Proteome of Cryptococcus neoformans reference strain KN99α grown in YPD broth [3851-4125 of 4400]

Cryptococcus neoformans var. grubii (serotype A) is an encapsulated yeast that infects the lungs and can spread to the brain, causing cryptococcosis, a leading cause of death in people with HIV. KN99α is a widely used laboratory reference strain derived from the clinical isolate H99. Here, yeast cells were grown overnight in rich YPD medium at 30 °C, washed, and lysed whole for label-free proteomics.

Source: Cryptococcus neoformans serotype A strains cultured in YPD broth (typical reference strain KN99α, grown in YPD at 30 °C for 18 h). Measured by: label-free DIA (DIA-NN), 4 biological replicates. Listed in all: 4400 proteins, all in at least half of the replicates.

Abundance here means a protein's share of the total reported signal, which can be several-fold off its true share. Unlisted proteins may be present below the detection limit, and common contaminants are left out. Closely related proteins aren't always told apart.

| gene name | protein id | name | amount (ppm) | found in |
| --- | --- | --- | --- | --- |
| CNAG_03622 | J9VN53 | Cell polarity protein mor2 | 5.9 | 4/4 |
| CNAG_05891 | J9VS19 | TDG/mug DNA glycosylase | 5.9 | 4/4 |
| CNAG_05742 | J9VWI2 | Endopeptidase S2P | 5.9 | 4/4 |
| CNAG_00922 | J9VL47 | ATP-dependent RNA helicase | 5.8 | 3/4 |
| CNAG_01534 | J9VYL0 | Gram-positive cocci surface proteins LPxTG domain-containing protein | 5.8 | 3/4 |
| CNAG_05431 | J9W1H7 | pH-response transcription factor pacC/RIM101 | 5.8 | 4/4 |
| CNAG_06826 | J9VMH8 | Vps72/YL1 C-terminal domain-containing protein | 5.8 | 4/4 |
| CNAG_00559 | J9VLW4 | BZIP domain-containing protein | 5.8 | 3/4 |
| CNAG_04607 | J9VTM2 | t-SNARE coiled-coil homology domain-containing protein | 5.8 | 4/4 |
| CNAG_06094 | J9W035 | Uncharacterized protein | 5.8 | 4/4 |
| CNAG_01730 | J9VU25 | STE/STE7/MEK1 protein kinase | 5.8 | 4/4 |
| CNAG_00681 | J9VM93 | Condensin complex subunit 3 | 5.8 | 4/4 |
| CNAG_07401 | J9VSE4 | Uncharacterized protein | 5.8 | 4/4 |
| CNAG_01301 | J9VN20 | Chromatin modification-related protein | 5.7 | 4/4 |
| CNAG_01559 | J9VYN4 | Up-regulated during septation protein 1 domain-containing protein | 5.7 | 3/4 |
| CNAG_00545 | J9VEC8 | Sister chromatid cohesion protein | 5.7 | 4/4 |
| CNAG_04295 | J9VUF0 | Methyltransferase type 11 domain-containing protein | 5.7 | 3/4 |
| CNAG_05672 | J9VTS0 | 25S rRNA adenine-N(1) methyltransferase | 5.7 | 3/4 |
| CNAG_06665 | J9VW89 | Rab-GAP TBC domain-containing protein | 5.6 | 4/4 |
| CNAG_02527 | J9VPF3 | Multidrug transporter | 5.6 | 4/4 |
| CNAG_03437 | J9VTB7 | SMP domain-containing protein | 5.6 | 4/4 |
| CNAG_00668 | J9VEM7 | Mid2 domain-containing protein | 5.6 | 3/4 |
| CNAG_03903 | J9VGY7 | BTB domain-containing protein | 5.6 | 4/4 |
| CNAG_06230 | J9VW42 | Sugar phosphate transporter domain-containing protein | 5.6 | 3/4 |
| CNAG_03028 | J9VM40 | Mediator of RNA polymerase II transcription subunit 9 | 5.6 | 4/4 |
| CNAG_03213 | T2BPB1 | UV damage endonuclease UvdE | 5.6 | 4/4 |
| CNAG_05675 | J9VNF6 | trimethyllysine dioxygenase | 5.6 | 3/4 |
| CNAG_03365 | J9VY01 | Scamp-domain-containing protein | 5.6 | 4/4 |
| CNAG_04137 | J9VQX7 | Arrestin C-terminal-like domain-containing protein | 5.6 | 4/4 |
| CNAG_01262 | J9VT59 | Guanine nucleotide-binding protein subunit beta | 5.5 | 4/4 |
| CNAG_00572 | J9VF40 | DNA 5'-3' helicase | 5.5 | 4/4 |
| CNAG_03781 | J9VGL4 | SUN domain-containing protein | 5.5 | 4/4 |
| CNAG_06193 | J9VYD5 | CMGC/RCK protein kinase | 5.5 | 4/4 |
| CNAG_01062 | J9VR43 | non-specific serine/threonine protein kinase | 5.5 | 4/4 |
| CNAG_00825 | J9VHV2 | Solute carrier family 25 (Mitochondrial folate transporter), member 32 | 5.5 | 4/4 |
| CNAG_01591 | J9W144 | Vacuolar import and degradation protein 21 | 5.5 | 4/4 |
| CNAG_02481 | J9VRV6 | Palmitoyltransferase | 5.4 | 4/4 |
| CNAG_06993 | J9VW17 | Uncharacterized protein | 5.4 | 3/4 |
| CNAG_00291 | J9VL83 | Rab-GAP TBC domain-containing protein | 5.4 | 2/4 |
| CNAG_05038 | J9VJA1 | Uncharacterized protein | 5.4 | 4/4 |
| CNAG_03495 | J9VYB3 | WW domain-containing protein | 5.4 | 4/4 |
| CNAG_03083 | J9VPI6 | Cupin domain-containing protein | 5.4 | 3/4 |
| CNAG_02654 | J9VHY1 | DNA polymerase epsilon catalytic subunit | 5.4 | 4/4 |
| CNAG_06062 | J9VXZ7 | Uncharacterized protein | 5.4 | 4/4 |
| CNAG_01790 | J9VU72 | Upstream activation factor subunit UAF30 | 5.4 | 3/4 |
| CNAG_04525 | J9VX94 | Glycosylphosphatidylinositol transamidase | 5.4 | 4/4 |
| CNAG_02963 | J9VMA3 | Anaphase-promoting complex subunit 8 | 5.3 | 4/4 |
| CNAG_05438 | J9VZI8 | Uncharacterized protein | 5.3 | 3/4 |
| CNAG_05308 | J9VS89 | Beta-catenin-like protein 1 | 5.3 | 4/4 |
| CNAG_01640 | J9W192 | Bridge-like lipid transfer protein family member 1 N-terminal domain-containing protein | 5.3 | 3/4 |
| CNAG_05743 | J9VRN0 | Anaphase-promoting complex subunit 10 | 5.3 | 4/4 |
| CNAG_05835 | J9VU65 | cAMP-independent regulatory protein | 5.3 | 3/4 |
| CNAG_03055 | J9VPL1 | Bud site selection protein 20 | 5.3 | 4/4 |
| CNAG_04708 | J9W0E6 | Protein bir1 | 5.3 | 4/4 |
| CNAG_02693 | J9VII2 | Solute carrier family 25 (Mitochondrial carnitine/acylcarnitine transporter), member 20/29 | 5.2 | 4/4 |
| CNAG_02939 | J9VHS1 | Peroxin-3 | 5.2 | 4/4 |
| CNAG_03134 | J9VUS0 | 3-hydroxybutyryl-CoA dehydrogenase | 5.2 | 4/4 |
| CNAG_05009 | J9VNT5 | Integral membrane protein | 5.2 | 4/4 |
| CNAG_05043 | J9VJA6 | Uncharacterized protein | 5.2 | 3/4 |
| CNAG_06401 | J9W0Z3 | Uncharacterized protein | 5.2 | 4/4 |
| CNAG_00615 | J9VM22 | Uncharacterized protein | 5.2 | 4/4 |
| CNAG_03669 | J9VKN3 | Zn(2)-C6 fungal-type domain-containing protein | 5.2 | 3/4 |
| CNAG_01926 | J9VUI1 | Peroxisome targeting signal receptor | 5.1 | 4/4 |
| CNAG_05558 | J9W435 | non-specific serine/threonine protein kinase | 5.1 | 4/4 |
| CNAG_03158 | J9VUY5 | Alpha-1,3-mannosyltransferase CMT1 | 5.1 | 3/4 |
| CNAG_06214 | J9VYF1 | Zinc-ribbon 15 domain-containing protein | 5.1 | 4/4 |
| CNAG_01343 | J9VK07 | ATP-dependent Clp protease ATP-binding subunit ClpX | 5.1 | 4/4 |
| CNAG_04220 | J9VR83 | ATP-dependent DNA helicase II subunit 1 | 5.1 | 4/4 |
| CNAG_03217 | J9VPR0 | Uncharacterized protein | 5.1 | 4/4 |
| CNAG_02512 | J9VUB9 | DNA repair protein RAD16 | 5.1 | 3/4 |
| CNAG_04497 | J9VUX1 | Transcription activator GCR1-like domain-containing protein | 5.1 | 4/4 |
| CNAG_02436 | J9VMF3 | Actin-like ATPase domain-containing protein | 5.1 | 3/4 |
| CNAG_00429 | J9VE31 | tRNA-dihydrouridine(16/17) synthase | 5 | 2/4 |
| CNAG_06812 | J9VJM7 | Phospholipase | 5 | 4/4 |
| CNAG_07339 | J9VIC8 | Adipose-regulatory protein | 5 | 4/4 |
| CNAG_07756 | J9VTV4 | Cell division control protein | 5 | 4/4 |
| CNAG_04641 | J9VY70 | General transcription factor 3C polypeptide 3 (Transcription factor C subunit 4) | 5 | 3/4 |
| CNAG_02583 | J9VNC4 | tRNA (Guanine10-N2)-methyltransferase | 5 | 4/4 |
| CNAG_02873 | J9VHZ2 | Mitochondrial inner membrane protease subunit | 5 | 2/4 |
| CNAG_03118 | J9VQ09 | G-patch domain-containing protein | 5 | 3/4 |
| CNAG_00367 | J9VDY4 | Dynactin subunit 5 | 5 | 4/4 |
| CNAG_02090 | J9VN87 | Guanine nucleotide-binding protein G(O) subunit alpha | 5 | 4/4 |
| HSF1 | J9VHZ9 | Heat shock transcription factor | 5 | 4/4 |
| CNAG_01338 | J9VK11 | Xeroderma pigmentosum group C-complementing protein | 5 | 4/4 |
| CNAG_06086 | J9VVM2 | Cyclin-dependent kinase 8 | 5 | 3/4 |
| CNAG_01959 | J9VZP7 | Condensin complex subunit 1 | 4.9 | 3/4 |
| CNAG_01354 | J9VQ94 | Major facilitator superfamily (MFS) profile domain-containing protein | 4.9 | 4/4 |
| CNAG_04740 | J9VXZ5 | STB6-like N-terminal domain-containing protein | 4.9 | 2/4 |
| CNAG_05049 | J9VNX1 | Zn(2)-C6 fungal-type domain-containing protein | 4.9 | 3/4 |
| CNAG_07883 | J9VZS3 | Uncharacterized protein | 4.9 | 4/4 |
| CNAG_07635 | J9VMS7 | Kinetochore protein NDC80 | 4.9 | 4/4 |
| CNAG_05639 | J9W498 | protein-tyrosine-phosphatase | 4.9 | 4/4 |
| CNAG_07668 | J9VTT0 | Uncharacterized protein | 4.9 | 4/4 |
| CNAG_03901 | J9VJ31 | Magnesium transporter | 4.9 | 2/4 |
| CNAG_00422 | J9VLJ3 | Uncharacterized protein | 4.9 | 4/4 |
| CNAG_03998 | J9VH60 | Transcriptional activator | 4.9 | 3/4 |
| CNAG_04282 | J9VRY5 | Mitogen-activated protein kinase | 4.9 | 4/4 |
| CNAG_01201 | J9VKF6 | Transcription factor CBF/NF-Y/archaeal histone domain-containing protein | 4.9 | 4/4 |
| CNAG_02183 | J9VMD1 | Anaphase-promoting complex subunit 1 | 4.8 | 3/4 |
| CNAG_03826 | J9VG27 | Histone acetyltransferase | 4.8 | 4/4 |
| CNAG_06500 | J9W3G0 | Kinase | 4.8 | 4/4 |
| CNAG_00253 | J9VGE5 | Exocyst complex component SEC15 | 4.8 | 4/4 |
| CNAG_05969 | J9VX50 | N(6)-L-threonylcarbamoyladenine synthase | 4.8 | 4/4 |
| CNAG_00327 | J9VGK5 | DASH complex subunit DAD2 | 4.8 | 4/4 |
| CNAG_03174 | J9VSP2 | holo-[acyl-carrier-protein] synthase | 4.8 | 4/4 |
| CNAG_06506 | J9VZ50 | HCNGP-like protein-domain-containing protein | 4.8 | 4/4 |
| DMT5 | J9VI03 | DNA (cytosine-5-)-methyltransferase DMT5 | 4.7 | 4/4 |
| CNAG_01245 | J9VNB6 | Uncharacterized protein | 4.7 | 3/4 |
| CNAG_05674 | J9VRH7 | Solute carrier family 35, member E1 | 4.7 | 4/4 |
| CNAG_06634 | J9VTK8 | DNA polymerase epsilon subunit | 4.7 | 4/4 |
| CNAG_02368 | J9VPZ0 | SAP domain-containing protein | 4.7 | 4/4 |
| ND3 | J9VXW9 | NADH-ubiquinone oxidoreductase chain 3 | 4.7 | 3/4 |
| CNAG_00614 | J9VJF8 | Uncharacterized protein | 4.7 | 4/4 |
| CNAG_06929 | J9VL62 | IQ domain-containing GTPase activating protein | 4.7 | 2/4 |
| CNAG_06156 | J9VVY2 | Zn(2)-C6 fungal-type domain-containing protein | 4.7 | 4/4 |
| CNAG_04730 | J9VY03 | G-protein coupled receptors family 1 profile domain-containing protein | 4.7 | 4/4 |
| CNAG_00234 | J9VEB5 | tRNA-dihydrouridine synthase 4 | 4.7 | 4/4 |
| CNAG_02965 | J9VH40 | PITH domain-containing protein | 4.6 | 4/4 |
| CNAG_00120 | J9VFY1 | Uncharacterized protein | 4.6 | 3/4 |
| CNAG_03194 | J9VSR1 | Saccharopine dehydrogenase | 4.6 | 3/4 |
| CNAG_04849 | J9VVC1 | Palmitoyltransferase | 4.6 | 3/4 |
| CNAG_05775 | J9VWL3 | Phosphatidylinositol glycan, class S | 4.6 | 4/4 |
| CNAG_04176 | J9VR49 | HSF-type DNA-binding domain-containing protein | 4.6 | 4/4 |
| CNAG_07426 | J9VSY0 | Proteasome maturation protein | 4.6 | 4/4 |
| CNAG_02093 | J9VVI0 | Hemerythrin-like domain-containing protein | 4.6 | 2/4 |
| CNAG_06655 | J9VW83 | Phosphatidylinositol glycan, class K | 4.6 | 4/4 |
| CNAG_02897 | J9VMG2 | Kinase | 4.5 | 4/4 |
| CNAG_03743 | J9VGH3 | Glutamine amidotransferase | 4.5 | 3/4 |
| CNAG_03323 | J9VVB7 | Histone chaperone domain-containing protein | 4.5 | 4/4 |
| CNAG_06148 | J9W2M7 | ER transporter 6TM N-terminal domain-containing protein | 4.5 | 4/4 |
| CNAG_03413 | J9VQ85 | Alginate lyase | 4.5 | 4/4 |
| CNAG_03668 | J9VGA6 | Cytoplasmic protein | 4.5 | 4/4 |
| CNAG_02515 | J9VLF4 | Transmembrane protein 188 | 4.5 | 4/4 |
| CNAG_06427 | J9W3A2 | SHSP domain-containing protein | 4.4 | 4/4 |
| CNAG_04620 | J9VY83 | Uncharacterized protein | 4.4 | 4/4 |
| CNAG_04270 | J9VZ43 | Syntaxin 8 | 4.4 | 3/4 |
| CNAG_00567 | J9VF36 | methylated diphthine methylhydrolase | 4.4 | 4/4 |
| CNAG_05697 | J9VWD8 | Velvet domain-containing protein | 4.4 | 3/4 |
| CNAG_00267 | J9VL61 | PIN domain-containing protein | 4.4 | 4/4 |
| CNAG_00985 | J9VL08 | Long chronological lifespan protein 2 | 4.4 | 3/4 |
| CNAG_06591 | J9VR63 | SET domain-containing protein | 4.4 | 4/4 |
| CNAG_03493 | J9VR20 | Putative phospholipase | 4.4 | 2/4 |
| CNAG_02666 | J9VQQ1 | Uncharacterized protein | 4.4 | 4/4 |
| CNAG_07566 | J9VI16 | Rab-GAP TBC domain-containing protein | 4.4 | 3/4 |
| CNAG_04271 | J9VUD0 | Transcription activator of gluconeogenesis ERT1 | 4.4 | 3/4 |
| CNAG_04101 | J9VTT9 | Phytanoyl-CoA dioxygenase | 4.3 | 3/4 |
| CNAG_01174 | J9VNI2 | Conjugation with cellular fusion-related protein | 4.3 | 3/4 |
| CNAG_05711 | J9VP55 | DUF866-domain-containing protein | 4.3 | 2/4 |
| CNAG_01143 | J9VKL2 | SP-RING-type domain-containing protein | 4.3 | 4/4 |
| CNAG_03835 | J9VIU7 | DASH complex subunit DAD3 | 4.3 | 4/4 |
| GCS1 | J9W453 | Ceramide glucosyltransferase | 4.2 | 3/4 |
| PIF1 | J9VZB8 | ATP-dependent DNA helicase PIF1 | 4.2 | 4/4 |
| CNAG_07998 | T2BNA6 | CCHC-type domain-containing protein | 4.2 | 3/4 |
| CNAG_05371 | J9VX08 | RRM domain-containing protein | 4.2 | 4/4 |
| CNAG_05262 | J9VS41 | Uncharacterized protein | 4.2 | 4/4 |
| CNAG_02549 | J9VRN6 | ATP-dependent DNA ligase family profile domain-containing protein | 4.2 | 4/4 |
| CNAG_06693 | J9VWB1 | RING-type domain-containing protein | 4.2 | 3/4 |
| CNAG_07924 | J9VVM0 | RNA polymerase II transcription factor | 4.2 | 4/4 |
| CNAG_00676 | J9VM88 | Vacuolar protein sorting-associated protein 28 | 4.2 | 4/4 |
| CNAG_05783 | J9VNQ6 | Transcription initiation factor TFIIB | 4.1 | 3/4 |
| CNAG_00271 | J9VIK6 | INO80 complex subunit C | 4.1 | 3/4 |
| CNAG_00514 | J9VLR9 | GATA-type domain-containing protein | 4.1 | 4/4 |
| CNAG_05917 | J9VP26 | Large ribosomal subunit protein mL59 domain-containing protein | 4.1 | 2/4 |
| CNAG_05563 | J9W439 | Histone deacetylase | 4.1 | 4/4 |
| CNAG_01524 | J9VYK1 | OPA3-domain-containing protein | 4.1 | 3/4 |
| CNAG_00328 | J9VDV3 | DNA excision repair protein ERCC-5 | 4.1 | 4/4 |
| CNAG_06560 | J9VVW2 | Esterase | 4 | 3/4 |
| CNAG_00059 | J9VD41 | DNA/RNA-binding protein Alba-like domain-containing protein | 4 | 3/4 |
| CNAG_00078 | J9VKJ5 | Vacuolar protein | 4 | 4/4 |
| CNAG_01444 | J9VQ08 | DNA-directed RNA polymerase II subunit RPB4 | 4 | 4/4 |
| CNAG_02268 | J9VMT4 | Nuclear membrane protein | 4 | 3/4 |
| CNAG_03788 | J9VNM3 | C2H2-type domain-containing protein | 4 | 4/4 |
| CNAG_06022 | J9VUV9 | Trans-aconitate 3-methyltransferase | 4 | 4/4 |
| CNAG_05421 | J9W1G7 | Uncharacterized protein | 4 | 4/4 |
| CNAG_06567 | J9VN01 | Uncharacterized protein | 4 | 4/4 |
| CNAG_07545 | J9VQS7 | Nuclear protein | 4 | 3/4 |
| CNAG_07489 | J9VLQ6 | Arrestin C-terminal-like domain-containing protein | 4 | 4/4 |
| CNAG_04748 | J9VVQ3 | Protein OS-9 homolog | 3.9 | 4/4 |
| CNAG_01289 | J9VKT3 | Uncharacterized protein | 3.9 | 3/4 |
| CNAG_05601 | J9W1Z0 | Calpain-like protease palB/RIM13 | 3.9 | 4/4 |
| CNAG_03520 | J9VYD8 | Phospholipase/carboxylesterase/thioesterase domain-containing protein | 3.9 | 3/4 |
| CNAG_01723 | J9VX21 | Glycosyltransferase 61 catalytic domain-containing protein | 3.9 | 3/4 |
| CNAG_05517 | J9VXH2 | Solute carrier family 45, member 1/2/4 | 3.9 | 3/4 |
| CNAG_03620 | J9VG70 | Zn(2)-C6 fungal-type domain-containing protein | 3.9 | 4/4 |
| CNAG_04815 | J9VVJ2 | Cytokinesis protein | 3.9 | 4/4 |
| CNAG_03047 | J9VHJ0 | DUF300-domain-containing protein | 3.9 | 4/4 |
| CNAG_02355 | J9VSA1 | Solute carrier family 35 (UDP-xylose/UDP-N-acetylglucosamine transporter), member B4 | 3.9 | 4/4 |
| CNAG_05468 | J9VXE1 | AP endonuclease 1 | 3.9 | 3/4 |
| CNAG_00362 | J9VDY0 | Origin recognition complex subunit 3 winged helix C-terminal domain-containing protein | 3.9 | 3/4 |
| CNAG_02774 | J9VIC4 | Zn(2)-C6 fungal-type domain-containing protein | 3.9 | 4/4 |
| CNAG_06765 | J9VMX1 | Uncharacterized protein | 3.8 | 3/4 |
| CNAG_00901 | J9VRI6 | Peroxin domain-containing protein | 3.8 | 3/4 |
| CNAG_01633 | J9VU95 | Anaphase-promoting complex subunit 5 | 3.8 | 4/4 |
| CNAG_05737 | J9VWH8 | Oligopeptide transporter 8 | 3.8 | 4/4 |
| CNAG_00436 | J9VET3 | Palmitoyltransferase | 3.8 | 4/4 |
| CNAG_03061 | J9VM11 | Multiple drug resistance protein | 3.8 | 4/4 |
| CNAG_00043 | J9VFP9 | Uncharacterized protein | 3.8 | 4/4 |
| CNAG_03116 | J9VSF4 | Forkhead transcription factor 3 | 3.8 | 3/4 |
| CNAG_00830 | J9VHV6 | Zn(2)-C6 fungal-type domain-containing protein | 3.8 | 4/4 |
| CNAG_00391 | J9VIW6 | Uncharacterized protein | 3.8 | 4/4 |
| CNAG_07712 | J9VSG8 | NAD-dependent protein deacetylase | 3.7 | 3/4 |
| CNAG_02168 | J9VME4 | Glucoamylase | 3.7 | 3/4 |
| CNAG_00872 | J9VL96 | DNA 3'-5' helicase | 3.7 | 4/4 |
| CNAG_03068 | J9VJM0 | Methyltransferase domain-containing protein | 3.7 | 4/4 |
| CNAG_06490 | J9VZ33 | Aurora kinase | 3.7 | 3/4 |
| CNAG_02543 | J9VU87 | TatD DNase family Scn1 | 3.7 | 3/4 |
| CNAG_01620 | J9W171 | Uncharacterized protein | 3.7 | 4/4 |
| CNAG_06519 | J9VWV8 | Autophagy protein 5 | 3.7 | 4/4 |
| CNAG_00604 | J9VJF1 | RING-type domain-containing protein | 3.7 | 4/4 |
| CNAG_04767 | J9W0A7 | Uncharacterized protein | 3.7 | 3/4 |
| CNAG_05339 | J9VWX2 | Uncharacterized protein | 3.7 | 3/4 |
| CNAG_02740 | J9VQJ1 | Uncharacterized protein | 3.7 | 4/4 |
| CNAG_02438 | J9VPT0 | Uncharacterized protein | 3.7 | 3/4 |
| CNAG_02727 | J9VHR7 | Ankyrin | 3.6 | 4/4 |
| CNAG_01017 | J9VTS9 | E3 ubiquitin-protein ligase SHPRH | 3.6 | 4/4 |
| CNAG_01243 | J9VL01 | Histone-lysine N-methyltransferase, H3 lysine-4 specific | 3.6 | 4/4 |
| CNAG_01476 | J9VTU6 | Myb-like domain-containing protein | 3.6 | 3/4 |
| CNAG_00375 | J9VLF1 | Histone acetyltransferase GCN5 | 3.6 | 3/4 |
| CNAG_00883 | J9VL85 | Transcription factor | 3.6 | 4/4 |
| CNAG_06228 | J9VYG5 | MIF4G/MA4 domain-containing protein | 3.6 | 4/4 |
| CNAG_01028 | J9VR71 | t-SNARE coiled-coil homology domain-containing protein | 3.6 | 4/4 |
| CNAG_07477 | J9VKW6 | Proteophosphoglycan ppg4 | 3.6 | 4/4 |
| CNAG_02470 | J9VUG7 | Phosphoric monoester hydrolase | 3.6 | 4/4 |
| CNAG_00174 | J9VKV5 | Enoyl reductase (ER) domain-containing protein | 3.5 | 4/4 |
| CNAG_04417 | J9VZH3 | Alpha-ketoglutarate-dependent 2,4-dichlorophenoxyacetate dioxygenase | 3.5 | 4/4 |
| CNAG_02423 | J9VPU5 | Uncharacterized protein | 3.5 | 4/4 |
| CNAG_04466 | J9VUU4 | Selenoprotein O | 3.5 | 3/4 |
| CNAG_00846 | J9VF71 | Protein FAF1 | 3.5 | 4/4 |
| CNAG_01654 | J9VYW9 | SGNH hydrolase-type esterase domain-containing protein | 3.5 | 3/4 |
| CNAG_01319 | J9VKQ1 | CAP-Gly domain-containing protein | 3.5 | 3/4 |
| CNAG_02555 | J9VLZ9 | Zn(2)-C6 fungal-type domain-containing protein | 3.5 | 3/4 |
| CNAG_04409 | J9VZG4 | Uncharacterized protein | 3.4 | 4/4 |
| CNAG_05296 | J9VJD4 | Metallochaperone | 3.4 | 2/4 |
| CNAG_06002 | J9W291 | tRNA-5-taurinomethyluridine 2-sulfurtransferase | 3.4 | 3/4 |
| CNAG_02123 | J9VQK0 | methionyl-tRNA formyltransferase | 3.4 | 4/4 |
| CNAG_02716 | J9VIG3 | BTB domain-containing protein | 3.4 | 4/4 |
| CNAG_00403 | J9VGR5 | Mitochondrial protein | 3.4 | 4/4 |
| CNAG_06676 | J9VRF1 | ACB domain-containing protein | 3.4 | 3/4 |
| CNAG_04579 | J9VW41 | GDP-Man:Man(3)GlcNAc(2)-PP-Dol alpha-1,2-mannosyltransferase | 3.4 | 2/4 |
| CNAG_03480 | J9VY99 | Uncharacterized protein | 3.4 | 4/4 |
| CNAG_04742 | J9VSR6 | DNA primase large subunit | 3.4 | 4/4 |
| CNAG_04174 | J9VYX7 | Peroxisomal ATPase PEX6 | 3.4 | 3/4 |
| CNAG_06183 | J9VYC6 | Origin recognition complex subunit 4 | 3.4 | 4/4 |
| CNAG_02528 | J9VUA2 | Uncharacterized protein | 3.4 | 3/4 |
| CNAG_01352 | J9VJZ7 | BRCT domain-containing protein | 3.3 | 3/4 |
| CNAG_05476 | J9VXE9 | Uncharacterized protein | 3.3 | 3/4 |
| CNAG_03078 | J9VPJ0 | Type I phosphodiesterase/nucleotide pyrophosphatase | 3.3 | 3/4 |
| CNAG_05822 | J9VRV2 | Decapping nuclease | 3.3 | 2/4 |
| CUF1 | J9VT33 | Copper-dependent transcription factor 1 | 3.3 | 3/4 |
| CNAG_05058 | J9VIP4 | GTPase | 3.3 | 4/4 |
| CNAG_05843 | J9VNV7 | Translation initiation factor 4E | 3.3 | 3/4 |
| CNAG_04164 | J9VWD5 | Uncharacterized protein | 3.3 | 3/4 |
| CNAG_07000 | J9VV23 | HNH nuclease domain-containing protein | 3.3 | 4/4 |
| CNAG_02789 | J9VIB0 | Nitrogen permease regulator 2 | 3.3 | 4/4 |
| CNAG_00693 | J9VEP9 | F-box and WD-40 domain-containing protein CDC4 | 3.3 | 3/4 |
| CNAG_01859 | J9VZH0 | Zinc finger PHD-type domain-containing protein | 3.3 | 3/4 |
| CNAG_06445 | J9W126 | [RNA-polymerase]-subunit kinase | 3.3 | 4/4 |
| NIC1 | J9VKM7 | High-affinity nickel transport protein | 3.2 | 4/4 |
| CNAG_03671 | J9VIE1 | Uncharacterized protein | 3.2 | 4/4 |
| CNAG_03561 | J9VYI0 | Zn(2)-C6 fungal-type domain-containing protein | 3.2 | 4/4 |
| CNAG_00141 | J9VE18 | Monooxygenase | 3.2 | 4/4 |
| CNAG_01100 | J9VNQ0 | SEC7 domain-containing protein | 3.2 | 3/4 |
| CNAG_01082 | J9VR26 | Uncharacterized protein | 3.2 | 4/4 |
| CNAG_04256 | J9VUB7 | UfSP1/2/DUB catalytic domain-containing protein | 3.2 | 4/4 |
| CNAG_01622 | J9VTQ4 | CTD kinase subunit beta | 3.2 | 3/4 |
| CNAG_05274 | J9VJB2 | STE/STE20/YSK protein kinase | 3.2 | 4/4 |
| CNAG_00516 | J9VEA4 | Peroxin-7 | 3.2 | 3/4 |
| CNAG_00096 | J9VDW9 | Uncharacterized protein | 3.1 | 3/4 |
| CNAG_06612 | J9VNV1 | Uncharacterized protein | 3.1 | 4/4 |
| CNAG_06008 | J9VXV0 | asparaginase | 3.1 | 2/4 |
| CNAG_05415 | J9VX56 | Uncharacterized protein | 3.1 | 3/4 |
| CNAG_06359 | J9VVV5 | Scavenger mRNA-decapping enzyme DcpS | 3.1 | 2/4 |
| CNAG_01948 | J9VV59 | Nuclear protein | 3.1 | 3/4 |
| CNAG_05302 | J9VK02 | Amine oxidase | 3.1 | 3/4 |
| CNAG_07093 | J9VQ57 | Uncharacterized protein | 3.1 | 4/4 |